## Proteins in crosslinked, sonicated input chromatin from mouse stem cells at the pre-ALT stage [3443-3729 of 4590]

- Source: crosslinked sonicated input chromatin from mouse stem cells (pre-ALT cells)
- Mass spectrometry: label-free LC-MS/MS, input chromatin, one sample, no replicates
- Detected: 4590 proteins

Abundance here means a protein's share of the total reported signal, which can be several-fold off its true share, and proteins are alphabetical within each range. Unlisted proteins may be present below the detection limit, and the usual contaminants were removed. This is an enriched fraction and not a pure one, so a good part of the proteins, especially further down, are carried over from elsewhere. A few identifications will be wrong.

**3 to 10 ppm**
2410002F23Rik (RIKEN cDNA 2410002F23 gene); Aak1 (AP2-associated protein kinase 1): known location: cell membrane and membrane; Actr10 (Actin-related protein 10): known location: cytoplasm and cytoskeleton; Adam10 (Disintegrin and metalloproteinase domain-containing protein 10): known location: cell membrane and Golgi; Adat3 (Probable inactive tRNA-specific adenosine deaminase-like protein 3); Adck1 (AarF domain-containing protein kinase 1): known location: mitochondrion; Add3 (Gamma-adducin): known location: cytoplasm and cytoskeleton; Aen (Apoptosis-enhancing nuclease): known location: nucleus and nucleolus; Aff4 (AF4/FMR2 family member 4): known location: nucleus and chromosome; Akt1 (RAC-alpha serine/threonine-protein kinase): known location: cytoplasm and nucleus; Aldh1b1 (Aldehyde dehydrogenase X, mitochondrial): known location: mitochondrion; Aldh5a1 (Succinate-semialdehyde dehydrogenase, mitochondrial): known location: mitochondrion; Ambra1 (Activating molecule in BECN1-regulated autophagy protein 1): known location: endoplasmic reticulum and cytoplasm; Anapc10 (Anaphase-promoting complex subunit 10); Ankrd49 (Ankyrin repeat domain-containing protein 49): known location: nucleus; Ap1s2 (AP-1 complex subunit sigma-2): known location: Golgi and cytoplasmic vesicle membrane; Aptx (Aprataxin): known location: nucleus and nucleoplasm; Arhgef7 (Rho guanine nucleotide exchange factor 7): known location: cell junction and focal adhesion; Armc1 (Armadillo repeat-containing protein 1): known location: cytoplasm and mitochondrion.
Armh3 (Armadillo-like helical domain-containing protein 3): known location: Golgi and cytoplasm; Arvcf (Splicing regulator ARVCF): known location: cell junction and adherens junction; Atad2b (ATPase family, AAA domain containing 2B); Atad5 (ATPase family AAA domain-containing protein 5): known location: nucleus; Atp5mg (ATP synthase F(0) complex subunit g, mitochondrial): known location: mitochondrion; Atp6v1f (V-type proton ATPase subunit F): known location: cytoplasmic vesicle and secretory vesicle; Atpaf2 (ATP synthase mitochondrial F1 complex assembly factor 2): known location: mitochondrion; Atxn3 (Ataxin-3): known location: nucleus and lysosome; Bag5 (BAG family molecular chaperone regulator 5); Bak1 (Bcl-2 homologous antagonist/killer): known location: mitochondrion; Bap1 (Ubiquitin carboxyl-terminal hydrolase BAP1): known location: cytoplasm and nucleus; Bard1 (BRCA1-associated RING domain protein 1): known location: nucleus and cytoplasm; Bend3 (BEN domain-containing protein 3): known location: nucleus and nucleolus; Brca2 (Breast cancer type 2 susceptibility protein homolog): known location: nucleus and cytoplasm; Bsdc1 (BSD domain-containing protein 1); C2cd5 (C2 domain-containing protein 5): known location: cytoplasmic vesicle membrane and cytoplasm; Cactin (Splicing factor Cactin): known location: nucleus and cytoplasm; Calcoco1 (Calcium-binding and coiled-coil domain-containing protein 1): known location: cytoplasm and nucleus; Calm3/Calm2/Calm1/… (Calmodulin-3): known location: cytoplasm and cytoskeleton.
Carmil1 (F-actin-uncapping protein LRRC16A): known location: cytoplasm and cytoskeleton; Casc3 (Protein CASC3): known location: cytoplasm and perinuclear region; Ccdc6 (Coiled-coil domain-containing protein 6): known location: cytoplasm and cytoskeleton; Ccs (Copper chaperone for superoxide dismutase): known location: cytoplasm; Cd81 (CD81 antigen): known location: cell membrane and basolateral cell membrane; Cdc40 (Pre-mRNA-processing factor 17): known location: nucleus; Cdca3 (Cell division cycle-associated protein 3): known location: cytoplasm and cytosol; Cenpo (Centromere protein O): known location: nucleus and chromosome; Cep43 (Centrosomal protein 43): known location: cytoplasm and cytoskeleton; Chmp7 (Charged multivesicular body protein 7): known location: cytoplasm and nucleus; Chp1 (Calcineurin B homologous protein 1): known location: nucleus and cytoplasm; Ciao3 (Cytosolic iron-sulfur assembly component 3); Clasrp (CLK4-associating serine/arginine rich protein): known location: nucleus and nucleoplasm; Clk3 (Dual specificity protein kinase CLK3): known location: nucleus and cytoplasm; Coro7 (Coronin-7): known location: Golgi and cytoplasmic vesicle; Csk (Tyrosine-protein kinase CSK): known location: cytoplasm and cell membrane; Ctdspl2 (CTD small phosphatase-like protein 2); Ctsl (Procathepsin L): known location: lysosome and apical cell membrane; Cyb5r4 (Cytochrome b5 reductase 4): known location: endoplasmic reticulum.
Cyria (CYFIP-related Rac1 interactor A): known location: membrane; Def6 (Differentially expressed in FDCP 6): known location: cytoplasm and cell membrane; Dffa (DNA fragmentation factor subunit alpha): known location: cytoplasm; Dgka (Diacylglycerol kinase alpha): known location: cytoplasm and cytosol; Dhrs13 (Dehydrogenase/reductase SDR family member 13): known location: secreted; Dhx40 (Probable ATP-dependent RNA helicase DHX40); Dis3l2 (DIS3-like exonuclease 2): known location: cytoplasm and p-body; Dmrtc1c2 (DMRT-like family C1c1); Dock11 (Dedicator of cytokinesis protein 11); Dpy19l1 (Protein C-mannosyl-transferase DPY19L1): known location: endoplasmic reticulum; Dpysl5 (Dihydropyrimidinase-related protein 5): known location: cytoplasm; Ears2 (Nondiscriminating glutamyl-tRNA synthetase EARS2, mitochondrial): known location: mitochondrion; Eif1ad (Probable RNA-binding protein EIF1AD): known location: nucleus; Elmo1 (Engulfment and cell motility protein 1): known location: cytoplasm and cell membrane; Emc7 (Endoplasmic reticulum membrane protein complex subunit 7): known location: endoplasmic reticulum; Enox1 (Ecto-NOX disulfide-thiol exchanger 1): known location: cell membrane and secreted; Enpp3 (Ectonucleotide pyrophosphatase/phosphodiesterase family member 3): known location: cell membrane and apical cell membrane; Epb41 (Protein 4.1): known location: nucleus and cytoplasm; Ercc5 (DNA excision repair protein ERCC-5): known location: nucleus and chromosome.
Ergic3 (Endoplasmic reticulum-Golgi intermediate compartment protein 3): known location: endoplasmic reticulum and Golgi; Erich1 (Glutamate rich 1); Esco2 (N-acetyltransferase ESCO2): known location: nucleus and chromosome; Esyt2 (Extended synaptotagmin-2): known location: cell membrane and endoplasmic reticulum; Exoc2 (Exocyst complex component 2): known location: midbody and midbody ring; Exosc3 (Exosome complex component RRP40): known location: cytoplasm and nucleus; Faim (Fas apoptotic inhibitory molecule 1): known location: cytoplasm; Fam114a2 (Protein FAM114A2); Fam98c (Family with sequence similarity 98, member C); Fbxo42 (F-box only protein 42); Fbxo6 (F-box only protein 6): known location: cytoplasm; Fem1b (Protein fem-1 homolog B): known location: cytoplasm and nucleus; Fig4 (Polyphosphoinositide phosphatase): known location: endosome membrane; Firrm (FIGNL1-interacting regulator of recombination and mitosis): known location: chromosome and centromere; Flad1 (FAD synthase): known location: cytoplasm; Flcn (Folliculin): known location: lysosome and cytoplasm; Fntb (Protein farnesyltransferase subunit beta); Foxj3 (Forkhead box protein J3): known location: nucleus; FRRS1 (Ferric-chelate reductase 1): known location: membrane.
Galnt1 (Polypeptide N-acetylgalactosaminyltransferase 1): known location: Golgi and secreted; Galnt7 (N-acetylgalactosaminyltransferase 7): known location: Golgi; Galt (Galactose-1-phosphate uridylyltransferase); Gatb (Glutamyl-tRNA(Gln) amidotransferase subunit B, mitochondrial): known location: mitochondrion; Gatd1 (Glutamine amidotransferase-like class 1 domain-containing protein 1): known location: secreted and early endosome; Gatd3 (Glutamine amidotransferase-like class 1 domain-containing protein 3, mitochondrial): known location: mitochondrion; Gbp1 (Guanylate-binding protein 1): known location: cytoplasmic vesicle membrane and Golgi; Gbp6/Gbp7/Gbp3 (Guanylate-binding protein 6): known location: cytoplasmic vesicle; Gcat (2-amino-3-ketobutyrate coenzyme A ligase, mitochondrial): known location: mitochondrion and nucleus; Gle1 (mRNA export factor GLE1): known location: nucleus and cytoplasm; Gltp (Glycolipid transfer protein): known location: cytoplasm; Gmeb1 (Glucocorticoid modulatory element-binding protein 1): known location: nucleus and cytoplasm; Gmfb (Glia maturation factor beta); Gnpat (Dihydroxyacetone phosphate acyltransferase): known location: peroxisome; Gpa33 (Cell surface A33 antigen): known location: membrane; Gpatch1 (G patch domain-containing protein 1); Gpatch11 (G patch domain-containing protein 11): known location: chromosome and centromere; Grb7 (Growth factor receptor-bound protein 7): known location: cytoplasm and cell projection; Grk2/Grk3 (Beta-adrenergic receptor kinase 1): known location: cytoplasm and cell membrane.
Gtf3c2 (General transcription factor 3C polypeptide 2): known location: nucleus; Haus1 (HAUS augmin-like complex subunit 1): known location: cytoplasm and cytoskeleton; Hdac4 (Histone deacetylase 4): known location: nucleus and cytoplasm; Hdhd5 (Haloacid dehalogenase-like hydrolase domain-containing 5); Heatr5b (HEAT repeat-containing protein 5B): known location: cytoplasm and perinuclear region; Hectd4 (HECT domain E3 ubiquitin protein ligase 4); Hltf (Helicase-like transcription factor): known location: cytoplasm and nucleus; Hmgb3 (High mobility group protein B3): known location: nucleus and chromosome; Hook3 (Protein Hook homolog 3): known location: cytoplasm and cytoskeleton; Hsd17b8 ((3R)-3-hydroxyacyl-CoA dehydrogenase): known location: mitochondrion; Hspa4l (Heat shock 70 kDa protein 4L): known location: cytoplasm and nucleus; Htra2 (Serine protease HTRA2, mitochondrial): known location: mitochondrion; Htt (Huntingtin): known location: cytoplasm and nucleus; Impdh1 (Inosine-5'-monophosphate dehydrogenase 1): known location: cytoplasm and nucleus; Ing5 (Inhibitor of growth protein 5): known location: nucleus and chromosome; Ino80 (Chromatin-remodeling ATPase INO80): known location: cytoplasm and nucleus; Itfg2 (KICSTOR complex protein ITFG2): known location: lysosome; Kbtbd11 (Kelch repeat and BTB domain-containing protein 11); Khdc3 (KH domain-containing protein 3): known location: cytoplasm and cell cortex.
Khdc4 (KH homology domain-containing protein 4): known location: nucleus and cytoplasm; Kif1b (Kinesin-like protein KIF1B): known location: cytoplasm and cytoskeleton; Kri1 (Protein KRI1 homolog); L2hgdh (L-2-hydroxyglutarate dehydrogenase, mitochondrial): known location: mitochondrion; Lmo7 (LIM domain only 7); Lmtk2 (Serine/threonine-protein kinase LMTK2): known location: membrane; Lpcat1 (Lysophosphatidylcholine acyltransferase 1): known location: endoplasmic reticulum and Golgi; Ly75 (Lymphocyte antigen 75): known location: membrane; Lyplal1 (Lysophospholipase-like protein 1): known location: cytoplasm and cytosol; Man1b1 (Endoplasmic reticulum mannosyl-oligosaccharide 1,2-alpha-mannosidase): known location: endoplasmic reticulum; Map3k7 (Mitogen-activated protein kinase kinase kinase 7): known location: cytoplasm and cell membrane; Map7d1 (MAP7 domain-containing protein 1): known location: cytoplasm and cytoskeleton; Mapk7 (Mitogen-activated protein kinase 7): known location: cytoplasm and nucleus; Mcl1 (Induced myeloid leukemia cell differentiation protein Mcl-1 homolog): known location: membrane and cytoplasm; Med14 (Mediator of RNA polymerase II transcription subunit 14): known location: nucleus; Med15 (Mediator of RNA polymerase II transcription subunit 15): known location: cytoplasm and nucleus; Med16 (Mediator of RNA polymerase II transcription subunit 16): known location: nucleus; Med20 (Mediator of RNA polymerase II transcription subunit 20): known location: nucleus; Med30 (Mediator of RNA polymerase II transcription subunit 30): known location: nucleus.
Med8 (Mediator of RNA polymerase II transcription subunit 8): known location: nucleus; Mfge8 (Lactadherin): known location: membrane and secreted; Mfsd10 (Major facilitator superfamily domain-containing protein 10): known location: nucleus and cell membrane; Mnat1 (CDK-activating kinase assembly factor MAT1): known location: nucleus; Mob2 (MOB kinase activator 2): known location: nucleus and cytoplasm; Mphosph10 (U3 small nucleolar ribonucleoprotein protein MPP10): known location: nucleus and nucleolus; Mprip (Myosin phosphatase Rho-interacting protein): known location: cytoplasm and cytoskeleton; Mrpl34 (Large ribosomal subunit protein bL34m): known location: mitochondrion; Mrpl40 (Large ribosomal subunit protein mL40): known location: mitochondrion; Mrps11 (Small ribosomal subunit protein uS11m): known location: mitochondrion; Mtif2 (Translation initiation factor IF-2, mitochondrial): known location: mitochondrion; Mtm1 (Myotubularin): known location: cytoplasm and cell membrane; Mtmr12 (Myotubularin-related protein 12): known location: cytoplasm and sarcoplasmic reticulum; Mvd (Diphosphomevalonate decarboxylase): known location: cytoplasm; Mvk (Mevalonate kinase): known location: cytoplasm and peroxisome; Naa40 (N-alpha-acetyltransferase 40): known location: cytoplasm and nucleus; Nabp1 (SOSS complex subunit B2): known location: nucleus; Nars2 (Asparaginyl-tRNA synthetase): known location: mitochondrion; Ncapd3 (Condensin-2 complex subunit D3): known location: nucleus.
Ncor1 (Nuclear receptor corepressor 1): known location: nucleus; Ndufa5 (NADH dehydrogenase [ubiquinone] 1 alpha subcomplex subunit 5): known location: mitochondrion; Ndufaf3 (NADH dehydrogenase [ubiquinone] 1 alpha subcomplex assembly factor 3): known location: nucleus and mitochondrion; Ndufc2 (NADH dehydrogenase [ubiquinone] 1 subunit C2): known location: mitochondrion; Nek7 (Serine/threonine-protein kinase Nek7): known location: nucleus and cytoplasm; Nelfcd (Negative elongation factor D): known location: nucleus; Nfatc2ip (NFATC2-interacting protein): known location: nucleus and cytoplasm; Nfx1 (Transcriptional repressor NF-X1): known location: nucleus; Nhlrc2 (NHL repeat-containing protein 2): known location: cytoplasm and cytosol; Nit1 (Deaminated glutathione amidase): known location: mitochondrion and cytoplasm; Nme4 (Nucleoside diphosphate kinase, mitochondrial): known location: mitochondrion; Nop10 (H/ACA ribonucleoprotein complex subunit 3): known location: nucleus and nucleolus; Nsl1 (Kinetochore-associated protein NSL1 homolog): known location: nucleus and chromosome; Nubp1 (Cytosolic Fe-S cluster assembly factor NUBP1): known location: cytoplasm and nucleus; Nufip1 (FMR1-interacting protein NUFIP1): known location: nucleus; Nusap1 (Nucleolar and spindle-associated protein 1): known location: cytoplasm and nucleus; Odr4 (Protein odr-4 homolog): known location: membrane; Osbpl8 (Oxysterol-binding protein-related protein 8): known location: endoplasmic reticulum and nucleus; Pak1 (Serine/threonine-protein kinase PAK 1): known location: cytoplasm and cell junction.
Pan2 (PAN2-PAN3 deadenylation complex catalytic subunit Pan2): known location: cytoplasm and p-body; Papolg (Poly(A) polymerase gamma): known location: nucleus; Pard3 (Partitioning defective 3 homolog): known location: cytoplasm and endomembrane system; Pcca (Propionyl-CoA carboxylase alpha chain, mitochondrial): known location: mitochondrion; Pdia5 (Protein disulfide-isomerase A5): known location: endoplasmic reticulum; Pdpk1 (3-phosphoinositide-dependent protein kinase 1): known location: cytoplasm and nucleus; Pdpr (Pyruvate dehydrogenase phosphatase regulatory subunit, mitochondrial): known location: mitochondrion; Pdrg1 (p53 and DNA damage-regulated protein 1): known location: cytoplasm; Pdxp (Chronophin): known location: cytoplasm and cytosol; Peg3 (Paternally-expressed gene 3 protein): known location: nucleus and cytoplasm; Pex13 (Peroxisomal membrane protein PEX13): known location: peroxisome; Phf10 (PHD finger protein 10): known location: nucleus; Phf11 (PHD finger protein 11): known location: nucleus; Phip (PH-interacting protein): known location: nucleus; Pigt (GPI-anchor transamidase component PIGT): known location: endoplasmic reticulum; Pikfyve (1-phosphatidylinositol 3-phosphate 5-kinase): known location: endosome membrane and early endosome membrane; Plxna1 (Plexin-A1): known location: cell membrane; Pnpo (Pyridoxine-5'-phosphate oxidase); Pofut1 (GDP-fucose protein O-fucosyltransferase 1): known location: endoplasmic reticulum.
Polr3f (DNA-directed RNA polymerase III subunit RPC6): known location: nucleus; Pop4 (Ribonuclease P protein subunit p29): known location: nucleus and nucleolus; Pphln1 (Periphilin-1): known location: nucleus and cytoplasm; Ppm1f (Protein phosphatase 1F); Ppp1r12c (Protein phosphatase 1 regulatory subunit 12C): known location: cytoplasm and cytoskeleton; Ppp2r5c (Serine/threonine-protein phosphatase 2A 56 kDa regulatory subunit gamma isoform): known location: nucleus and chromosome; Ppp4r1 (Serine/threonine-protein phosphatase 4 regulatory subunit 1); Prph (Peripherin): known location: cytoplasm and cytoskeleton; Psmg2 (Proteasome assembly chaperone 2): known location: nucleus; Pter (N-acetyltaurine hydrolase): known location: cytoplasm and cytosol; Ptpn14/Ptpn21 (Tyrosine-protein phosphatase non-receptor type 14): known location: cytoplasm and cytoskeleton; Q922M7 (Ashwin): known location: nucleus; Qser1 (Glutamine and serine-rich protein 1): known location: chromosome; Rab31 (Ras-related protein Rab-31): known location: early endosome and Golgi; Rad18 (E3 ubiquitin-protein ligase RAD18): known location: nucleus and cytoplasm; Ranbp9 (Ran-binding protein 9): known location: cytoplasm and cell membrane; Rbm12b2 (RNA-binding protein 12B-B); Rbm42 (RNA-binding protein 42): known location: nucleus and cytoplasm; Rbms1/Rbms3 (RNA-binding motif, single-stranded-interacting protein 1): known location: nucleus.
Recql (ATP-dependent DNA helicase Q1): known location: nucleus; Rere (Arginine-glutamic acid dipeptide repeats protein): known location: nucleus and pml body; Rex1bd (Required for excision 1-B domain-containing protein); Rhpn2 (Rhophilin-2): known location: cytoplasm and perinuclear region; Ripk1 (Receptor-interacting serine/threonine-protein kinase 1): known location: cytoplasm and cell membrane; Rnf31 (E3 ubiquitin-protein ligase RNF31): known location: cytoplasm; Scaf4 (SR-related and CTD-associated factor 4): known location: nucleus; Scly (Selenocysteine lyase): known location: cytoplasm and cytosol; Scml2 (Scm polycomb group protein like 2); Sephs2 (Selenide, water dikinase 2); Shprh (E3 ubiquitin-protein ligase SHPRH); Sinhcaf (SIN3-HDAC complex-associated factor): known location: nucleus; Slc35b2 (Adenosine 3'-phospho 5'-phosphosulfate transporter 1): known location: Golgi; Slc35f2 (Solute carrier family 35 member F2): known location: membrane; Smad2 (Mothers against decapentaplegic homolog 2): known location: cytoplasm and nucleus; Snx17 (Sorting nexin-17): known location: cytoplasm and early endosome; Stat2 (Signal transducer and activator of transcription 2): known location: cytoplasm and nucleus; Stk26/Stk25 (Serine/threonine-protein kinase 26): known location: cytoplasm and Golgi; Supv3l1 (ATP-dependent RNA helicase SUPV3L1, mitochondrial): known location: nucleus and mitochondrion.
Swi5 (DNA repair protein SWI5 homolog): known location: nucleus; Tab3 (TGF-beta-activated kinase 1 and MAP3K7-binding protein 3); Taf1 (Transcription initiation factor TFIID subunit 1): known location: nucleus; Taf1c (TATA box-binding protein-associated factor RNA polymerase I subunit C): known location: nucleus and nucleolus; Taf6l (TAF6-like RNA polymerase II p300/CBP-associated factor-associated factor 65 kDa subunit 6L): known location: nucleus; Taf8 (Transcription initiation factor TFIID subunit 8): known location: nucleus and cytoplasm; Tamm41 (Phosphatidate cytidylyltransferase, mitochondrial): known location: mitochondrion; Tax1bp3 (Tax1-binding protein 3): known location: cytoplasm and nucleus; Tcf3 (Transcription factor E2-alpha): known location: nucleus; Tdrd3 (Tudor domain-containing protein 3): known location: cytoplasm and nucleus; Tead1 (Transcriptional enhancer factor TEF-1): known location: nucleus; Terf2 (Telomeric repeat-binding factor 2): known location: nucleus and chromosome; Timm23 (Mitochondrial import inner membrane translocase subunit Tim23): known location: mitochondrion; Tmco1 (Calcium load-activated calcium channel): known location: endoplasmic reticulum and Golgi; Tmem237 (Transmembrane protein 237): known location: membrane and cell projection; Tmsb4x (Thymosin beta-4): known location: cytoplasm and cytoskeleton; Tpp1 (Tripeptidyl-peptidase 1): known location: lysosome and melanosome; Traf4 (TNF receptor-associated factor 4): known location: cytoplasm and nucleus; Trappc13 (Trafficking protein particle complex subunit 13).
Trappc3 (Trafficking protein particle complex subunit 3): known location: Golgi and endoplasmic reticulum; Tsc2 (Tuberin): known location: lysosome and cytoplasm; Tti1 (TELO2-interacting protein 1 homolog): known location: cytoplasm; Ttn (Titin): known location: cytoplasm and nucleus; Ube2v1 (Ubiquitin-conjugating enzyme E2 variant 1): known location: nucleus; Ubp1 (Upstream-binding protein 1): known location: nucleus; Unc119b (Protein unc-119 homolog B): known location: cell projection and cilium; Usp36 (Ubiquitin carboxyl-terminal hydrolase 36): known location: nucleus and nucleolus; Vipas39 (Spermatogenesis-defective protein 39 homolog): known location: cytoplasm and cytoplasmic vesicle; Wasf1 (Actin-binding protein WASF1): known location: cytoplasm and cytoskeleton; Wdr7 (WD repeat-containing protein 7); Wnk3 (Serine/threonine-protein kinase WNK3): known location: cytoplasm; Yeats4 (YEATS domain-containing protein 4): known location: nucleus; Zbtb21 (Zinc finger and BTB domain containing 21); Zfand1 (AN1-type zinc finger protein 1): known location: cytoplasm and stress granule; Zfc3h1 (Zinc finger, C3H1-type containing); Zfp292 (Zinc finger protein 292): known location: nucleus; Znf296 (Zinc finger protein 296): known location: nucleus; Znf48 (Zinc finger protein 48): known location: nucleus.
Znf687 (Zinc finger protein 687): known location: cytoplasm and nucleus; Zscan21 (Zinc finger and SCAN domain-containing protein 21): known location: nucleus.